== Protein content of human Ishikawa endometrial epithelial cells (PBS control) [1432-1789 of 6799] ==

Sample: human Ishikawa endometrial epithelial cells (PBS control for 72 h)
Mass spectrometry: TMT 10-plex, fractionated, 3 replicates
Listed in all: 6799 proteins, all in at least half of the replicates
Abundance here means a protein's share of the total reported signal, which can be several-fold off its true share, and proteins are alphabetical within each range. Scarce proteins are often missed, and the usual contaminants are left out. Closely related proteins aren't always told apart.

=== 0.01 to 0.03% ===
Alpha-aminoadipic semialdehyde synthase, mitochondrial (AASS) [Q9UDR5]; Abl interactor 1 (ABI1) [Q8IZP0]; Actin, alpha skeletal muscle (ACTA1) [P68133]; Alpha-adducin (ADD1) [P35611]; 2-aminoethanethiol dioxygenase (ADO) [Q96SZ5]; Alkyldihydroxyacetonephosphate synthase, peroxisomal (AGPS) [O00116]; A-kinase anchor protein 8-like (AKAP8L) [Q9ULX6]; RAC-alpha serine/threonine-protein kinase (AKT1) [P31749]; Aldehyde dehydrogenase family 16 member A1 (ALDH16A1) [Q8IZ83]; Fructose-bisphosphate aldolase C (ALDOC) [P09972]; AP-1 complex subunit mu-2 (AP1M2) [Q9Y6Q5]; Apoptotic protease-activating factor 1 (APAF1) [O14727]; Acylamino-acid-releasing enzyme (APEH) [P13798]; Amyloid-beta precursor protein (APP) [P05067]; Adenine phosphoribosyltransferase (APRT) [P07741]; Rho guanine nucleotide exchange factor 12 (ARHGEF12) [Q9NZN5]; Rho guanine nucleotide exchange factor 7 (ARHGEF7) [Q14155]; AT-rich interactive domain-containing protein 2 (ARID2) [Q68CP9]; PRA1 family protein 3 (ARL6IP5) [O75915]; Damage-control phosphatase ARMT1 (ARMT1) [Q9H993]; Actin-related protein 2/3 complex subunit 1A (ARPC1A) [Q92747]; Activating signal cointegrator 1 complex subunit 3 (ASCC3) [Q8N3C0]; Set1/Ash2 histone methyltransferase complex subunit ASH2 (ASH2L) [Q9UBL3]; Isoaspartyl peptidase/L-asparaginase (ASRGL1) [Q7L266].
Ubiquitin-like-conjugating enzyme ATG3 (ATG3) [Q9NT62]; Calcium-transporting ATPase type 2C member 1 (ATP2C1) [P98194]; ATP synthase F(0) complex subunit e, mitochondrial (ATP5ME) [P56385]; Transcriptional regulator ATRX (ATRX) [P46100]; Large proline-rich protein BAG6 (BAG6) [P46379]; BAR/IMD domain-containing adapter protein 2-like 1 (BAIAP2L1) [Q9UHR4]; Basal cell adhesion molecule (BCAM) [P50895]; B-cell receptor-associated protein 29 (BCAP29) [Q9UHQ4]; Branched-chain-amino-acid aminotransferase, mitochondrial (BCAT2) [O15382]; 2-oxoisovalerate dehydrogenase subunit alpha, mitochondrial (BCKDHA) [P12694]; Breakpoint cluster region protein (BCR) [P11274]; Flavin reductase (NADPH) (BLVRB) [P30043]; Golgi-resident adenosine 3',5'-bisphosphate 3'-phosphatase (BPNT2) [Q9NX62]; Nucleosome-remodeling factor subunit BPTF (BPTF) [Q12830]; Leydig cell tumor 10 kDa protein homolog (C19orf53) [Q9UNZ5]; Calcium/calmodulin-dependent protein kinase type II subunit gamma (CAMK2G) [Q13555]; Calcyphosin (CAPS) [Q13938]; Peripheral plasma membrane protein CASK (CASK) [O14936]; Caspase-3 (CASP3) [P42574]; Chromobox protein homolog 1 (CBX1) [P83916]; G2/mitotic-specific cyclin-B1 (CCNB1) [P14635]; Cyclin-T1 (CCNT1) [O60563]; Cell division cycle protein 27 homolog (CDC27) [P30260]; Parafibromin (CDC73) [Q6P1J9].
Cadherin-1 (CDH1) [P12830]; Cyclin-dependent kinase 5 (CDK5) [Q00535]; CDK5 regulatory subunit-associated protein 3 (CDK5RAP3) [Q96JB5]; Cyclin-dependent kinase 9 (CDK9) [P50750]; Protein CDV3 homolog (CDV3) [Q9UKY7]; Centromere protein F (CENPF) [P49454]; Centrosomal protein of 170 kDa (CEP170) [Q5SW79]; Ceramide synthase 6 (CERS6) [Q6ZMG9]; Calcium homeostasis endoplasmic reticulum protein (CHERP) [Q8IWX8]; Charged multivesicular body protein 4a (CHMP4A) [Q9BY43]; Protein CIP2A (CIP2A) [Q8TCG1]; Putative lipid scramblase CLPTM1 (CLPTM1) [O96005]; Clustered mitochondria protein homolog (CLUH) [O75153]; UMP-CMP kinase (CMPK1) [P30085]; Calponin-3 (CNN3) [Q15417]; CCR4-NOT transcription complex subunit 3 (CNOT3) [O75175]; Cytochrome c oxidase assembly factor 3 homolog, mitochondrial (COA3) [Q9Y2R0]; Conserved oligomeric Golgi complex subunit 6 (COG6) [Q9Y2V7]; Coatomer subunit epsilon (COPE) [O14579]; COP9 signalosome complex subunit 3 (COPS3) [Q9UNS2]; COP9 signalosome complex subunit 5 (COPS5) [Q92905]; Copine-1 (CPNE1) [Q99829]; Cleavage and polyadenylation specificity factor subunit 2 (CPSF2) [Q9P2I0]; Carnitine O-acetyltransferase (CRAT) [P43155].
Rootletin (CROCC) [Q5TZA2]; RNA polymerase-associated protein CTR9 homolog (CTR9) [Q6PD62]; Cathepsin Z (CTSZ) [Q9UBR2]; Cullin-5 (CUL5) [Q93034]; Homeobox protein cut-like 1 (CUX1) [P39880]; Spliceosome-associated protein CWC15 homolog (CWC15) [Q9P013]; Cytochrome c (CYCS) [P99999]; CYFIP-related Rac1 interactor B (CYRIB) [Q9NUQ9]; DAZ-associated protein 1 (DAZAP1) [Q96EP5]; Deoxycytidine kinase (DCK) [P27707]; m7GpppX diphosphatase (DCPS) [Q96C86]; Dynactin subunit 3 (DCTN3) [O75935]; Dynactin subunit 4 (DCTN4) [Q9UJW0]; DCN1-like protein 1 (DCUN1D1) [Q96GG9]; ATP-dependent RNA helicase DDX24 (DDX24) [Q9GZR7]; Probable ATP-dependent RNA helicase DDX27 (DDX27) [Q96GQ7]; Peroxisomal 2,4-dienoyl-CoA reductase [(3E)-enoyl-CoA-producing] (DECR2) [Q9NUI1]; Density-regulated protein (DENR) [O43583]; Deoxyribose-phosphate aldolase (DERA) [Q9Y315]; 7-dehydrocholesterol reductase (DHCR7) [Q9UBM7]; Dedicator of cytokinesis protein 1 (DOCK1) [Q14185]; Developmentally-regulated GTP-binding protein 1 (DRG1) [Q9Y295]; Selenocysteine-specific elongation factor (EEFSEC) [P57772]; EH domain-containing protein 4 (EHD4) [Q9H223].
Eukaryotic initiation factor 4A-II (EIF4A2) [Q14240]; Elongin-A (ELOA) [Q14241]; ER membrane protein complex subunit 1 (EMC1) [Q8N766]; Protein enabled homolog (ENAH) [Q8N8S7]; Band 4.1-like protein 1 (EPB41L1) [Q9H4G0]; Erlin-1 (ERLIN1) [O75477]; Extended synaptotagmin-2 (ESYT2) [A0FGR8]; Ethanolamine kinase 1 (ETNK1) [Q9HBU6]; Exocyst complex component 3 (EXOC3) [O60645]; Exocyst complex component 8 (EXOC8) [Q8IYI6]; Acyl-CoA 6-desaturase (FADS2) [O95864]; Protein NOXP20 (FAM114A1) [Q8IWE2]; Fanconi anemia group I protein (FANCI) [Q9NVI1]; Ubiquitin-like FUBI-ribosomal protein eS30 fusion protein (FAU) [P62861]; Squalene synthase (FDFT1) [P37268]; NADPH:adrenodoxin oxidoreductase, mitochondrial (FDXR) [P22570]; Fermitin family homolog 2 (FERMT2) [Q96AC1]; FYVE, RhoGEF and PH domain-containing protein 4 (FGD4) [Q96M96]; Acidic fibroblast growth factor intracellular-binding protein (FIBP) [O43427]; Pre-mRNA 3'-end-processing factor FIP1 (FIP1L1) [Q6UN15]; Peptidyl-prolyl cis-trans isomerase FKBP8 (FKBP8) [Q14318]; Fructosamine-3-kinase (FN3K) [Q9H479]; Ketosamine-3-kinase (FN3KRP) [Q9HA64]; Fibronectin type-III domain-containing protein 3A (FNDC3A) [Q9Y2H6].
Ras GTPase-activating protein-binding protein 2 (G3BP2) [Q9UN86]; Gamma-aminobutyric acid receptor-associated protein (GABARAP) [O95166]; Golgi-specific brefeldin A-resistance guanine nucleotide exchange factor 1 (GBF1) [Q92538]; Gem-associated protein 5 (GEMIN5) [Q8TEQ6]; ATPase GET3 (GET3) [O43681]; Gamma-glutamyl hydrolase (GGH) [Q92820]; GRB10-interacting GYF protein 2 (GIGYF2) [Q6Y7W6]; Glutaredoxin-3 (GLRX3) [O76003]; Glucosamine-6-phosphate deaminase 1 (GNPDA1) [P46926]; Golgin subfamily B member 1 (GOLGB1) [Q14789]; Golgi integral membrane protein 4 (GOLIM4) [O00461]; Protein GOLM2 (GOLM2) [Q6P4E1]; G-patch domain and KOW motifs-containing protein (GPKOW) [Q92917]; Alanine aminotransferase 2 (GPT2) [Q8TD30]; Glutathione reductase, mitochondrial (GSR) [P00390]; Transcription initiation factor IIE subunit beta (GTF2E2) [P29084]; Histone H2A.Z (H2AZ1) [P0C0S5]; Histidine--tRNA ligase, mitochondrial (HARS2) [P49590]; Histone acetyltransferase type B catalytic subunit (HAT1) [O14929]; 3-hydroxyisobutyryl-CoA hydrolase, mitochondrial (HIBCH) [Q6NVY1]; High mobility group protein HMG-I/HMG-Y (HMGA1) [P17096]; Hydroxymethylglutaryl-CoA lyase, mitochondrial (HMGCL) [P35914]; Heme oxygenase 2 (HMOX2) [P30519]; Heterogeneous nuclear ribonucleoprotein H2 (HNRNPH2) [P55795].
Heterogeneous nuclear ribonucleoprotein H3 (HNRNPH3) [P31942]; Heterogeneous nuclear ribonucleoprotein L-like (HNRNPLL) [Q8WVV9]; Protein HTATIP2 (HTATIP2) [Q9BUP3]; Huntingtin (HTT) [P42858]; Insulin-like growth factor 2 mRNA-binding protein 3 (IGF2BP3) [O00425]; Integrator complex subunit 1 (INTS1) [Q8N201]; Integrator complex subunit 3 (INTS3) [Q68E01]; Importin-7 (IPO7) [O95373]; Iron-responsive element-binding protein 2 (IREB2) [P48200]; Lysine-specific histone demethylase 1A (KDM1A) [O60341]; Kinesin-like protein KIFC1 (KIFC1) [Q9BW19]; GTPase KRas (KRAS) [P01116]; Protein KRI1 homolog (KRI1) [Q8N9T8]; Kynurenine--oxoglutarate transaminase 3 (KYAT3) [Q6YP21]; LINE-1 retrotransposable element ORF1 protein (L1RE1) [Q9UN81]; Ladinin-1 (LAD1) [O00515]; La-related protein 4B (LARP4B) [Q92615]; La-related protein 7 (LARP7) [Q4G0J3]; Leucine--tRNA ligase, mitochondrial (LARS2) [Q15031]; Inner nuclear membrane protein Man1 (LEMD3) [Q9Y2U8]; LLGL scribble cell polarity complex component 2 (LLGL2) [Q6P1M3]; Leucine-rich repeat-containing protein 57 (LRRC57) [Q8N9N7]; U6 snRNA-associated Sm-like protein LSm2 (LSM2) [Q9Y333]; U6 snRNA-associated Sm-like protein LSm7 (LSM7) [Q9UK45].
Lipolysis-stimulated lipoprotein receptor (LSR) [Q86X29]; Lanosterol synthase (LSS) [P48449]; Leucine zipper transcription factor-like protein 1 (LZTFL1) [Q9NQ48]; Mitotic spindle assembly checkpoint protein MAD1 (MAD1L1) [Q9Y6D9]; Mitotic spindle assembly checkpoint protein MAD2A (MAD2L1) [Q13257]; Dolichyl-diphosphooligosaccharide--protein glycosyltransferase subunit MAGT1 (MAGT1) [Q9H0U3]; Dual specificity mitogen-activated protein kinase kinase 2 (MAP2K2) [P36507]; Dual specificity mitogen-activated protein kinase kinase 3 (MAP2K3) [P46734]; Ensconsin (MAP7) [Q14244]; MARCKS-related protein (MARCKSL1) [P49006]; Methyl-CpG-binding domain protein 3 (MBD3) [O95983]; Midasin (MDN1) [Q9NU22]; Microfibrillar-associated protein 1 (MFAP1) [P55081]; Glutathione S-transferase 3, mitochondrial (MGST3) [O14880]; Melanoma inhibitory activity protein 2 (MIA2) [Q96PC5]; Mitochondrial intermediate peptidase (MIPEP) [Q99797]; Mitotic interactor and substrate of PLK1 (MISP) [Q8IVT2]; Protein MON2 homolog (MON2) [Q7Z3U7]; ATPase MORC2 (MORC2) [Q9Y6X9]; Large ribosomal subunit protein mL38 (MRPL38) [Q96DV4]; Large ribosomal subunit protein mL39 (MRPL39) [Q9NYK5]; Large ribosomal subunit protein uL29m (MRPL47) [Q9HD33]; Small ribosomal subunit protein uS15m (MRPS15) [P82914]; Small ribosomal subunit protein mS22 (MRPS22) [P82650].
Small ribosomal subunit protein uS7m (MRPS7) [Q9Y2R9]; Serine/threonine-protein kinase mTOR (MTOR) [P42345]; Myosin light polypeptide 6 (MYL6) [P60660]; Unconventional myosin-XVIIIa (MYO18A) [Q92614]; N-alpha-acetyltransferase 16, NatA auxiliary subunit (NAA16) [Q6N069]; NGFI-A-binding protein 2 (NAB2) [Q15742]; Condensin complex subunit 3 (NCAPG) [Q9BPX3]; Nuclear cap-binding protein subunit 3 (NCBP3) [Q53F19]; BOS complex subunit NCLN (NCLN) [Q969V3]; NADH dehydrogenase [ubiquinone] 1 alpha subcomplex subunit 10, mitochondrial (NDUFA10) [O95299]; NADH dehydrogenase [ubiquinone] 1 beta subcomplex subunit 5, mitochondrial (NDUFB5) [O43674]; NADH dehydrogenase [ubiquinone] 1 subunit C2 (NDUFC2) [O95298]; Negative elongation factor A (NELFA) [Q9H3P2]; Ribosome quality control complex subunit NEMF (NEMF) [O60524]; Nuclear factor NF-kappa-B p105 subunit (NFKB1) [P19838]; NF-X1-type zinc finger protein NFXL1 (NFXL1) [Q6ZNB6]; NHL repeat-containing protein 2 (NHLRC2) [Q8NBF2]; Omega-amidase NIT2 (NIT2) [Q9NQR4]; Neurolysin, mitochondrial (NLN) [Q9BYT8]; Diphosphoinositol polyphosphate phosphohydrolase 1 (NUDT3) [O95989]; Nuclear pore complex protein Nup107 (NUP107) [P57740]; Nuclear pore complex protein Nup160 (NUP160) [Q12769]; Nuclear RNA export factor 1 (NXF1) [Q9UBU9]; OCIA domain-containing protein 1 (OCIAD1) [Q9NX40].
OCIA domain-containing protein 2 (OCIAD2) [Q56VL3]; UDP-N-acetylglucosamine--peptide N-acetylglucosaminyltransferase 110 kDa subunit (OGT) [O15294]; Protein OS-9 (OS9) [Q13438]; Serine/threonine-protein kinase OSR1 (OXSR1) [O95747]; Polyadenylate-binding protein 2 (PABPN1) [Q86U42]; Phosphofurin acidic cluster sorting protein 1 (PACS1) [Q6VY07]; Protein kinase C and casein kinase substrate in neurons protein 3 (PACSIN3) [Q9UKS6]; RNA polymerase II-associated factor 1 homolog (PAF1) [Q8N7H5]; Paralemmin-1 (PALM) [O75781]; Poly(A) polymerase alpha (PAPOLA) [P51003]; Bifunctional 3'-phosphoadenosine 5'-phosphosulfate synthase 2 (PAPSS2) [O95340]; Poly(A)-specific ribonuclease PARN (PARN) [O95453]; Poly(rC)-binding protein 2 (PCBP2) [Q15366]; Protein-L-isoaspartate(D-aspartate) O-methyltransferase (PCMT1) [P22061]; Pyruvate dehydrogenase protein X component, mitochondrial (PDHX) [O00330]; Protein disulfide-isomerase A5 (PDIA5) [Q14554]; Peroxisomal trans-2-enoyl-CoA reductase (PECR) [Q9BY49]; Pescadillo homolog (PES1) [O00541]; Glycerol-3-phosphate phosphatase (PGP) [A6NDG6]; PHD finger protein 3 (PHF3) [Q92576]; PHD finger-like domain-containing protein 5A (PHF5A) [Q7RTV0]; Peptidyl-prolyl cis-trans isomerase NIMA-interacting 1 (PIN1) [Q13526]; Phosphatidylinositol transfer protein alpha isoform (PITPNA) [Q00169]; 1-phosphatidylinositol 4,5-bisphosphate phosphodiesterase gamma-1 (PLCG1) [P19174].
Pyridoxal phosphate homeostasis protein (PLPBP) [O94903]; Mitochondrial-processing peptidase subunit beta (PMPCB) [O75439]; Bifunctional polynucleotide phosphatase/kinase (PNKP) [Q96T60]; Podocalyxin (PODXL) [O00592]; DNA polymerase beta (POLB) [P06746]; DNA polymerase delta catalytic subunit (POLD1) [P28340]; DNA polymerase delta subunit 3 (POLD3) [Q15054]; Amidophosphoribosyltransferase (PPAT) [Q06203]; Phosphopantothenate--cysteine ligase (PPCS) [Q9HAB8]; Periphilin-1 (PPHLN1) [Q8NEY8]; Peptidyl-prolyl cis-trans isomerase-like 4 (PPIL4) [Q8WUA2]; Inositol hexakisphosphate and diphosphoinositol-pentakisphosphate kinase 2 (PPIP5K2) [O43314]; Serine/threonine-protein phosphatase PP1-alpha catalytic subunit (PPP1CA) [P62136]; Serine/threonine-protein phosphatase 6 regulatory subunit 3 (PPP6R3) [Q5H9R7]; Peroxiredoxin-5, mitochondrial (PRDX5) [P30044]; Protein arginine N-methyltransferase 5 (PRMT5) [O14744]; Pre-mRNA-splicing factor 38B (PRPF38B) [Q5VTL8]; Phosphoribosyl pyrophosphate synthase-associated protein 2 (PRPSAP2) [O60256]; Prosaposin (PSAP) [P07602]; Proteasome subunit beta type-2 (PSMB2) [P49721]; Proteasome subunit beta type-7 (PSMB7) [Q99436]; Tyrosine-protein phosphatase non-receptor type 1 (PTPN1) [P18031]; Pumilio homolog 3 (PUM3) [Q15397]; Partner of Y14 and mago (PYM1) [Q9BRP8].
Ras-related protein Rab-4A (RAB4A) [P20338]; Double-strand-break repair protein rad21 homolog (RAD21) [O60216]; UV excision repair protein RAD23 homolog B (RAD23B) [P54727]; Ankycorbin (RAI14) [Q9P0K7]; E3 ubiquitin-protein ligase RBBP6 (RBBP6) [Q7Z6E9]; RNA-binding protein 15 (RBM15) [Q96T37]; Pre-mRNA-splicing factor RBM22 (RBM22) [Q9NW64]; RNA-binding protein 3 (RBM3) [P98179]; Replication factor C subunit 2 (RFC2) [P35250]; E3 ubiquitin-protein ligase RNF213 (RNF213) [Q63HN8]; Large ribosomal subunit protein eL36 (RPL36) [Q9Y3U8]; Small ribosomal subunit protein eS26 (RPS26) [P62854]; Myotubularin-related protein 5 (SBF1) [O95248]; Protein SCAF11 (SCAF11) [Q99590]; SR-related and CTD-associated factor 4 (SCAF4) [O95104]; Saccharopine dehydrogenase-like oxidoreductase (SCCPDH) [Q8NBX0]; Sec1 family domain-containing protein 1 (SCFD1) [Q8WVM8]; N-terminal kinase-like protein (SCYL1) [Q96KG9]; Protein transport protein Sec23A (SEC23A) [Q15436]; Protein transport protein Sec23B (SEC23B) [Q15437]; Protein transport protein Sec24D (SEC24D) [O94855]; Small EDRK-rich factor 2 (SERF2) [P84101]; Leukocyte elastase inhibitor (SERPINB1) [P30740]; Serpin B6 (SERPINB6) [P35237].
Splicing factor 3A subunit 2 (SF3A2) [Q15428]; Splicing factor, suppressor of white-apricot homolog (SFSWAP) [Q12872]; Endophilin-B2 (SH3GLB2) [Q9NR46]; Solute carrier family 12 member 2 (SLC12A2) [P55011]; ADP/ATP translocase 1 (SLC25A4) [P12235]; Long-chain fatty acid transport protein 2 (SLC27A2) [O14975]; Long-chain fatty acid transport protein 4 (SLC27A4) [Q6P1M0]; SRA stem-loop-interacting RNA-binding protein, mitochondrial (SLIRP) [Q9GZT3]; SWI/SNF complex subunit SMARCC1 (SMARCC1) [Q92922]; SWI/SNF-related matrix-associated actin-dependent regulator of chromatin subfamily E member 1 (SMARCE1) [Q969G3]; Synaptosomal-associated protein 23 (SNAP23) [O00161]; Synaptosomal-associated protein 29 (SNAP29) [O95721]; Small nuclear ribonucleoprotein-associated proteins B and B' (SNRPB) [P14678]; Sequestosome-1 (SQSTM1) [Q13501]; Serine/arginine-rich splicing factor 9 (SRSF9) [Q13242]; Suppressor of tumorigenicity 14 protein (ST14) [Q9Y5Y6]; STAM-binding protein (STAMBP) [O95630]; Stromal interaction molecule 1 (STIM1) [Q13586]; Spermatid perinuclear RNA-binding protein (STRBP) [Q96SI9]; Succinate--CoA ligase [ADP/GDP-forming] subunit alpha, mitochondrial (SUCLG1) [P53597]; SURP and G-patch domain-containing protein 2 (SUGP2) [Q8IX01]; Symplekin (SYMPK) [Q92797]; TBC1 domain family member 15 (TBC1D15) [Q8TC07]; Tubulin-folding cofactor B (TBCB) [Q99426].
Transducin beta-like protein 2 (TBL2) [Q9Y4P3]; Ribosome quality control complex subunit TCF25 (TCF25) [Q9BQ70]; Trans-Golgi network integral membrane protein 2 (TGOLN2) [O43493]; THUMP domain-containing protein 1 (THUMPD1) [Q9NXG2]; Thymocyte nuclear protein 1 (THYN1) [Q9P016]; Fructose-2,6-bisphosphatase TIGAR (TIGAR) [Q9NQ88]; Tight junction protein ZO-3 (TJP3) [O95049]; Transmembrane 9 superfamily member 4 (TM9SF4) [Q92544]; Thymosin beta-10 (TMSB10) [P63313]; Tensin-3 (TNS3) [Q68CZ2]; Mitochondrial import receptor subunit TOM34 (TOMM34) [Q15785]; Torsin-1A-interacting protein 1 (TOR1AIP1) [Q5JTV8]; TNF receptor-associated factor 2 (TRAF2) [Q12933]; tRNA (adenine(58)-N(1))-methyltransferase non-catalytic subunit TRM6 (TRMT6) [Q9UJA5]; Tubulin--tyrosine ligase-like protein 12 (TTLL12) [Q14166]; Tubulin beta-3 chain (TUBB3) [Q13509]; Twinfilin-2 (TWF2) [Q6IBS0]; Uveal autoantigen with coiled-coil domains and ankyrin repeats (UACA) [Q9BZF9]; Ubiquitin-conjugating enzyme E2 H (UBE2H) [P62256]; SUMO-conjugating enzyme UBC9 (UBE2I) [P63279]; Ubiquitin domain-containing protein UBFD1 (UBFD1) [O14562]; Ubiquitin recognition factor in ER-associated degradation protein 1 (UFD1) [Q92890]; Regulator of nonsense transcripts 3B (UPF3B) [Q9BZI7]; Ubiquitin carboxyl-terminal hydrolase 15 (USP15) [Q9Y4E8].
U3 small nucleolar RNA-associated protein 14 homolog A (UTP14A) [Q9BVJ6]; Vacuolar protein sorting-associated protein 26A (VPS26A) [O75436]; Vacuolar protein sorting-associated protein 29 (VPS29) [Q9UBQ0]; Vacuolar protein sorting-associated protein 4B (VPS4B) [O75351]; Serine/threonine-protein kinase VRK1 (VRK1) [Q99986]; Vacuolar protein sorting-associated protein VTA1 homolog (VTA1) [Q9NP79]; pre-mRNA 3' end processing protein WDR33 (WDR33) [Q9C0J8]; WD repeat-containing protein 82 (WDR82) [Q6UXN9]; Exportin-5 (XPO5) [Q9HAV4]; Exportin-7 (XPO7) [Q9UIA9]; DNA repair protein XRCC1 (XRCC1) [P18887]; Tyrosine--tRNA ligase, mitochondrial (YARS2) [Q9Y2Z4]; ATP-dependent zinc metalloprotease YME1L1 (YME1L1) [Q96TA2]; YTH domain-containing protein 1 (YTHDC1) [Q96MU7]; 3'-5' RNA helicase YTHDC2 (YTHDC2) [Q9H6S0]; Zinc finger CCCH domain-containing protein 11A (ZC3H11A) [O75152]; Zinc finger CCCH domain-containing protein 14 (ZC3H14) [Q6PJT7]; Zinc finger CCCH-type antiviral protein 1-like (ZC3HAV1L) [Q96H79]; Zinc finger matrin-type protein 2 (ZMAT2) [Q96NC0]; CAAX prenyl protease 1 homolog (ZMPSTE24) [O75844]; Zinc finger MYM-type protein 4 (ZMYM4) [Q5VZL5]; Zinc finger protein 330 (ZNF330) [Q9Y3S2].